**Gamma-secretase-activating protein (GSAP), Homo sapiens**

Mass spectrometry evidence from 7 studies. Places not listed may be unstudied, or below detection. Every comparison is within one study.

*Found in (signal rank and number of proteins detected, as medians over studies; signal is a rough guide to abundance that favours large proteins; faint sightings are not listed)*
* blood platelets; no. 1800 of 4100 (1 study)
* platelets; no. 2200 of 3800 (2 studies, 1800 to 2600)
* monocyte-derived macrophages; no. 3000 of 4300 (1 study)

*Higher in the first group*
* differentiation for 10 days vs undifferentiated, wild type, in human SH-SY5Y neuroblastoma cells: quantified only in WT differentiated 10 (n=3)
* MVA infection with cytosine arabinoside (12 h) vs mock-infected (12 h), in PMA-differentiated human THP-1 macrophages: 1.3× (n=2)

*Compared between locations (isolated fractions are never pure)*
* immortalized HCMEC/D3 cells vs primary HBMVEC, in Homo sapiens: 2× lower (n=3)